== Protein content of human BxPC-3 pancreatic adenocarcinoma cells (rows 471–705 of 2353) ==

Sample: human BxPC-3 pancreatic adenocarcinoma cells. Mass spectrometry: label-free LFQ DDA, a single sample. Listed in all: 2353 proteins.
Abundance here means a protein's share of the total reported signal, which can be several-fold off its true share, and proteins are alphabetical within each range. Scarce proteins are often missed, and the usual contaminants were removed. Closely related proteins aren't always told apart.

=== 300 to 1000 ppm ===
ABCE1 (ATP-binding cassette sub-family E member 1); ACSL3 (Fatty acid CoA ligase Acsl3); AKR1B1 (Aldo-keto reductase family 1 member B1); ANP32B (Acidic leucine-rich nuclear phosphoprotein 32 family member B); ANXA4 (Annexin A4); AP1B1 (AP-1 complex subunit beta-1); ARCN1 (Coatomer subunit delta); ARPC1B (Actin-related protein 2/3 complex subunit 1B).
ARPC3 (Actin-related protein 2/3 complex subunit 3); B2M (Beta-2-microglobulin); CAD (Multifunctional protein CAD); CAVIN1 (Caveolae-associated protein 1); CDK1 (Cyclin-dependent kinase 1); COPB2 (Coatomer subunit beta'); CORO1B (Coronin-1B); CPNE1 (Copine-1).
CPNE3 (Copine-3); DDX21 (Nucleolar RNA helicase 2); DUT (Deoxyuridine 5'-triphosphate nucleotidohydrolase, mitochondrial); FBL (rRNA 2'-O-methyltransferase fibrillarin); GARS1 (Glycine--tRNA ligase); GCN1 (Stalled ribosome sensor GCN1); GGCT (Gamma-glutamylcyclotransferase); GSPT1 (Eukaryotic peptide chain release factor GTP-binding subunit ERF3A).
HADHB (Trifunctional enzyme subunit beta, mitochondrial); HDLBP (Vigilin); IPO7 (Importin-7); ITGA3 (Integrin alpha-3); KHDRBS1 (KH domain-containing, RNA-binding, signal transduction-associated protein 1); KPNA2 (Importin subunit alpha-1); LAMP1 (Lysosome-associated membrane glycoprotein 1); LMAN1 (Protein ERGIC-53).
LMNB2 (Lamin-B2); MACROH2A1 (Core histone macro-H2A.1); MVP (Major vault protein); PFKP (ATP-dependent 6-phosphofructokinase, platelet type); PSMB1 (Proteasome subunit beta type-1); PYGL (Glycogen phosphorylase, liver form); RCC2 (Protein RCC2); RCN1 (Reticulocalbin-1).
RPL13A/RPL13AP3 (Large ribosomal subunit protein uL13); RPL21 (Large ribosomal subunit protein eL21); RPL23 (Large ribosomal subunit protein uL14); RPL36 (Large ribosomal subunit protein eL36); RPLP1 (Large ribosomal subunit protein P1); RPS17 (Small ribosomal subunit protein eS17); SNAP23 (Synaptosomal-associated protein 23); SNU13 (NHP2-like protein 1).
SRI (Sorcin); SRSF7 (Serine/arginine-rich splicing factor 7); UBE2V1 (Ubiquitin-conjugating enzyme E2 variant 1); UPF1 (Regulator of nonsense transcripts 1); UQCRC1 (Cytochrome b-c1 complex subunit 1, mitochondrial); ZNF185 (Zinc finger protein 185).

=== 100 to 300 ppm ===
ABCF2 (ATP-binding cassette sub-family F member 2); ACO2 (Aconitate hydratase, mitochondrial); AIMP1 (Aminoacyl tRNA synthase complex-interacting multifunctional protein 1); AK2 (Adenylate kinase 2, mitochondrial); AKAP12 (A-kinase anchor protein 12); ALCAM (CD166 antigen); ALYREF (THO complex subunit 4); AP2B1 (AP-2 complex subunit beta); APMAP (Adipocyte plasma membrane-associated protein); ARF4 (ADP-ribosylation factor 4); ATP1B3 (Sodium/potassium-transporting ATPase subunit beta-3); BANF1 (Barrier-to-autointegration factor); BCLAF1 (Bcl-2-associated transcription factor 1); C1QBP (Complement component 1 Q subcomponent-binding protein, mitochondrial); CALD1 (Caldesmon); CAND1 (Cullin-associated NEDD8-dissociated protein 1).
CAPG (Macrophage-capping protein); CAPRIN1 (Caprin-1); CAPZA2 (F-actin-capping protein subunit alpha-2); CAST (Calpastatin); CBR1 (Carbonyl reductase [NADPH] 1); CD55 (Complement decay-accelerating factor); CDC37 (Hsp90 co-chaperone Cdc37); CDV3 (Protein CDV3 homolog); CHD4 (Chromodomain-helicase-DNA-binding protein 4); CKAP4 (Cytoskeleton-associated protein 4); COL17A1 (Collagen alpha-1(XVII) chain); COPB1 (Coatomer subunit beta); COPG1 (Coatomer subunit gamma-1); COX5B (Cytochrome c oxidase subunit 5B, mitochondrial); CSDE1 (Cold shock domain-containing protein E1); CTPS1 (CTP synthase 1).
DAZAP1 (DAZ-associated protein 1); DDT/DDTL (D-dopachrome decarboxylase); DEK (Protein DEK); DHX15 (ATP-dependent RNA helicase DHX15); DIAPH1 (Protein diaphanous homolog 1); DLST (Dihydrolipoyllysine-residue succinyltransferase component of 2-oxoglutarate dehydrogenase complex, mitochondrial); DNAJA1 (DnaJ homolog subfamily A member 1); DYNLL1 (Dynein light chain 1, cytoplasmic); EGFR (Epidermal growth factor receptor); EIF3D (Eukaryotic translation initiation factor 3 subunit D); EIF3E (Eukaryotic translation initiation factor 3 subunit E); EIF3I (Eukaryotic translation initiation factor 3 subunit I); EIF3L (Eukaryotic translation initiation factor 3 subunit L); EIF4A3 (Eukaryotic initiation factor 4A-III); EIF4B (Eukaryotic translation initiation factor 4B); EIF4G2 (Eukaryotic translation initiation factor 4 gamma 2).
EIF5B (Eukaryotic translation initiation factor 5B); ELOB (Elongin-B); ESYT1 (Extended synaptotagmin-1); ETF1 (Eukaryotic peptide chain release factor subunit 1); ETFA (Electron transfer flavoprotein subunit alpha, mitochondrial); ETFB (Electron transfer flavoprotein subunit beta); FAM120A (Constitutive coactivator of PPAR-gamma-like protein 1); FAM3C (Protein FAM3C); FAU (Ubiquitin-like FUBI-ribosomal protein eS30 fusion protein); FDPS (Farnesyl pyrophosphate synthase); FEN1 (Flap endonuclease 1); FHL2 (Four and a half LIM domains protein 2); FKBP3 (Peptidyl-prolyl cis-trans isomerase FKBP3); FUBP3 (Far upstream element-binding protein 3); GDI1 (Rab GDP dissociation inhibitor alpha); GFPT1 (Glutamine--fructose-6-phosphate aminotransferase [isomerizing] 1).
GLRX3 (Glutaredoxin-3); GNAI2 (Guanine nucleotide-binding protein G(i) subunit alpha-2); GNB1 (Guanine nucleotide-binding protein G(I)/G(S)/G(T) subunit beta-1); GRPEL1 (GrpE protein homolog 1, mitochondrial); GSR (Glutathione reductase, mitochondrial); GSS (Glutathione synthetase); GTF2I (General transcription factor II-I); H2AZ2/H2AZ1 (Histone H2A.V); HCLS1 (Hematopoietic lineage cell-specific protein); HK1 (Hexokinase-1); HNRNPDL (Heterogeneous nuclear ribonucleoprotein D-like); HNRNPH3 (Heterogeneous nuclear ribonucleoprotein H3); HSD17B10 (3-hydroxyacyl-CoA dehydrogenase type-2); KPNA4 (Importin subunit alpha-3); LAMP2 (Lysosome-associated membrane glycoprotein 2); LAP3 (Cytosol aminopeptidase).
LARS1 (Leucine--tRNA ligase, cytoplasmic); LASP1 (LIM and SH3 domain protein 1); LTA4H (Leukotriene A-4 hydrolase); LUC7L2 (Putative RNA-binding protein Luc7-like 2); MACF1 (Microtubule-actin cross-linking factor 1, isoforms 1/2/3/4/5); MAP2K2 (Dual specificity mitogen-activated protein kinase kinase 2); MARS1 (Methionine--tRNA ligase, cytoplasmic); MCM3 (DNA replication licensing factor MCM3); MCM4 (DNA replication licensing factor MCM4); MCM7 (DNA replication licensing factor MCM7); MT2A/MT1M/MT1G (Metallothionein-2); MTCH2 (Mitochondrial carrier homolog 2); MTPN (Myotrophin); NARS1 (Asparagine--tRNA ligase, cytoplasmic); NDRG1 (Protein NDRG1); NHERF1 (Na(+)/H(+) exchange regulatory cofactor NHE-RF1).
NSFL1C (NSFL1 cofactor p47); NUTF2 (Nuclear transport factor 2); OAT (Ornithine aminotransferase, mitochondrial); PABPC4 (Polyadenylate-binding protein 4); PAK2 (Serine/threonine-protein kinase PAK 2); PDLIM7 (PDZ and LIM domain protein 7); PGM1 (Phosphoglucomutase-1); PHGDH (D-3-phosphoglycerate dehydrogenase); PKP3 (Plakophilin-3); PPIF (Peptidyl-prolyl cis-trans isomerase F, mitochondrial); PPP2CA (Serine/threonine-protein phosphatase 2A catalytic subunit alpha isoform); PRMT5 (Protein arginine N-methyltransferase 5); PSAT1 (Phosphoserine aminotransferase); PSMA3 (Proteasome subunit alpha type-3); PSMA4 (Proteasome subunit alpha type-4); PSMC4 (26S proteasome regulatory subunit 6B).
PSMD12 (26S proteasome non-ATPase regulatory subunit 12); PSMD13 (26S proteasome non-ATPase regulatory subunit 13); PSMD4 (26S proteasome non-ATPase regulatory subunit 4); PSMD5 (26S proteasome non-ATPase regulatory subunit 5); PSMD6 (26S proteasome non-ATPase regulatory subunit 6); PSME2 (Proteasome activator complex subunit 2); RAB11B/RAB11A (Ras-related protein Rab-11B); RAB1A (Ras-related protein Rab-1A); RALY (RNA-binding protein Raly); RANGAP1 (Ran GTPase-activating protein 1); RBBP4 (Histone-binding protein RBBP4); RBM14 (RNA-binding protein 14); RCC1 (Regulator of chromosome condensation); RNPEP (Aminopeptidase B); RPL18A (Large ribosomal subunit protein eL20); RPL26L1 (Ribosomal protein uL24-like).
RPL28 (Large ribosomal subunit protein eL28); RPL29 (Large ribosomal subunit protein eL29); RPL37A (Large ribosomal subunit protein eL43); RPL39P5/RPL39 (Putative ribosomal protein eL39-like 5); RPL8 (Large ribosomal subunit protein uL2); RPS15 (Small ribosomal subunit protein uS19); RPS24 (Small ribosomal subunit protein eS24); RPS26/RPS26P11 (Small ribosomal subunit protein eS26); S100A13 (Protein S100-A13); S100A14 (Protein S100-A14); S100A16 (Protein S100-A16); SBDS (Ribosome maturation protein SBDS); SF3A1 (Splicing factor 3A subunit 1); SLC25A24 (Mitochondrial adenyl nucleotide antiporter SLC25A24); SLC2A1 (Solute carrier family 2, facilitated glucose transporter member 1); SLC7A5 (Large neutral amino acids transporter small subunit 1).
SLIRP (SRA stem-loop-interacting RNA-binding protein, mitochondrial); SMC3 (Structural maintenance of chromosomes protein 3); SNRNP200 (U5 small nuclear ribonucleoprotein 200 kDa helicase); SNRPF (Small nuclear ribonucleoprotein F); SPINT1 (Kunitz-type protease inhibitor 1); SRP14 (Signal recognition particle 14 kDa protein); SRSF2 (Serine/arginine-rich splicing factor 2); SRSF6 (Serine/arginine-rich splicing factor 6); SSBP1 (Single-stranded DNA-binding protein, mitochondrial); SSRP1 (FACT complex subunit SSRP1); STAU1 (Double-stranded RNA-binding protein Staufen homolog 1); STOML2 (Stomatin-like protein 2, mitochondrial); SUB1 (Activated RNA polymerase II transcriptional coactivator p15); SUMO2 (Small ubiquitin-related modifier 2); TCOF1 (Treacle protein); THRAP3 (Thyroid hormone receptor-associated protein 3).
TMED10 (Transmembrane emp24 domain-containing protein 10); TNKS1BP1 (182 kDa tankyrase-1-binding protein); TNPO1 (Transportin-1); TOP1 (DNA topoisomerase 1); TPR (Nucleoprotein TPR); TRAP1 (Heat shock protein 75 kDa, mitochondrial); TTN (Titin); TUBA4A (Tubulin alpha-4A chain); TXNL1 (Thioredoxin-like protein 1); UBA6 (Ubiquitin-like modifier-activating enzyme 6); UBE2L3 (Ubiquitin-conjugating enzyme E2 L3); UBE2N (Ubiquitin-conjugating enzyme E2 N); UBQLN1 (Ubiquilin-1); UCHL3 (Ubiquitin carboxyl-terminal hydrolase isozyme L3); UGDH (UDP-glucose 6-dehydrogenase); UPP1 (Uridine phosphorylase 1).
UQCRC2 (Cytochrome b-c1 complex subunit 2, mitochondrial); VAPA (Vesicle-associated membrane protein-associated protein A); VARS1 (Valine--tRNA ligase); VPS35 (Vacuolar protein sorting-associated protein 35); YARS1 (Tyrosine--tRNA ligase, cytoplasmic).